hsp60, Heat shock protein 60, Neurospora crassa

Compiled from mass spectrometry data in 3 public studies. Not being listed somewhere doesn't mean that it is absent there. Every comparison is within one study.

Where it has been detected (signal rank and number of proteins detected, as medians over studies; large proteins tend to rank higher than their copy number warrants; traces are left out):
* mycelium: rank 64 of 3600 (1 study)
* conidia: rank 70 of 3600 (1 study)
* cultured cells: rank 84 of 3200 (2 studies, 50 to 120)